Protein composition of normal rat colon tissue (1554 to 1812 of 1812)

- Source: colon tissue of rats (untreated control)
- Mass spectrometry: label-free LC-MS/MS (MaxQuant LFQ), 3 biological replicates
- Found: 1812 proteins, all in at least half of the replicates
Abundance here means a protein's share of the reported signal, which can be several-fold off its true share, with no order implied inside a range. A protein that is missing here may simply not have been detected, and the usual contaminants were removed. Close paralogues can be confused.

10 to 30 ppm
- Abca8a
- Abi1
- Aldh1b1
- Ap3b1
- Ap3d1
- Apmap
- Appl1
- Asah1
- Ass1
- Atad3a
- Bcas2
- Bcl2l13
- Bzw1
- C9
- Cask
- Casp7
- Cd163
- Celf1
- Cgn
- Cmahp
- Cops5
- Coro7
- Cox7a2l
- Cpox
- Csk
- Csnk1a1
- Csnk2b
- Cul3
- Dab2
- Dbn1
- Dera
- Dkc1
- Dlg1
- Eif3j
- Eln
- Enpp1
- F2
- Fam49b
- Farsa
- Fermt3
- Flot2
- Fuca2
- Gal
- Gcsh
- Glod5
- Glrx5
- Gps1
- Grpel1
- Gsk3b
- Hm13
- Hsdl2
- Impdh2
- Ipo7
- Itga2
- Itga3
- Itgb3
- Itih5
- Ktn1
- Lad1
- Lmo7
- LOC100912604
- LOC103690005
- Luc7l3
- Lyn
- Man2a1
- Man2c1
- Mavs
- Mmut
- Mogs
- Mpc2
- Mrps36
- Mtarc2
- Mtrex
- Nhlrc2
- Osbp
- Pbld
- Pde5a
- Pdxk
- Pea15
- Pf4
- Pgp
- Phgdh
- Plpbp
- Polr2e
- Ppm1a
- Ppp2r2a
- Psmd8
- Pygl
- Rbm25l1
- Rcn1
- Rcn3
- RGD1310507
- Rnase3
- S100a4
- Sf3b4
- Sgcd
- Sgpl1
- Slc25a13
- Snrpg
- Snx12
- Ssbp1
- Ssrp1
- Stk39
- Supt16h
- Timm44
- Tjp2
- Tln2
- Tnks1bp1
- Tollip
- Trnt1
- Tsg101
- Ubqln1
- Urod
- Vcan
- Xrn2

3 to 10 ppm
- Aars1
- Abo
- Acox1
- Aebp1
- Afdn
- Ago2
- Agr3
- Akap12
- Ambp
- Arfgap3
- Ate1
- Bcam
- Bcl2l15
- Camk1
- Casp3
- Casp6
- Ccdc22
- Ccdc6
- Cd14
- Cd1d
- Cdv3
- Chmp1a
- Clu
- Cnp
- Commd3
- Commd9
- Copg2
- Cops2
- Coro2a
- Cspg4
- Ddx21
- Dnajb1
- Dpm1
- Dync1li1
- Ecm1
- Ehd3
- Eif2a
- Eif4g2
- Entpd5
- Eps8l2
- Esrp1/Esrp2
- Fadd
- Fcsk
- Fen1
- Fubp3
- Fuom
- Gba
- Gls
- Gnb4
- Golga2
- Grhpr
- Gstk1
- Ide
- Inpp1
- Kif13b
- Lama2
- Lgals3bp
- LOC108348180
- Lzic
- Mcm7
- Micu1
- Misp
- Mrc1
- Mrps27
- Mt-nd1
- Mtor
- Mtx1
- Mybbp1a
- Myg1
- Myo1b
- Myo1e
- Ncstn
- Ndufb6
- Nhlrc3
- Nhp2
- Nt5e
- Nup205
- Nxpe4
- Pbxip1
- Pdzd11
- Pnn
- Ppic
- Ppme1
- Ppp6c
- Prg3
- Prkra
- Ptges2
- Ptrh2
- Pxn
- Rab21
- Ranbp2
- Rap1gds1
- Rexo2
- RGD1311345
- Rnase4
- Rpia
- Rps6ka1
- RT1-Da
- Sec11a
- Selenof
- Serpinf1
- Serpinf2
- Shmt2
- Slfn5
- Slk
- Smu1
- Sncg
- Snrpb2
- Sparc
- Srsf11
- Srsf5
- Stard5
- Stmn1
- Stom
- Stxbp2
- Sugt1
- Thbs4
- Timm50
- Timm8b
- Tmx1
- Tom1
- Tprkb
- Ttgn1
- Ttr
- Ubap2l
- Ubr4
- Upf1
- Usp7
- Usp9x
- Utrn
- Vwa8
- Ykt6

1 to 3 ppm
- Cdc73
- Cnot1
- Cyp3a9
- Drg2
- Gbf1
- Inf2
- Ints3
- Naa25
- Slc4a7
- Thoc2
- Ufsp2
- Vps35l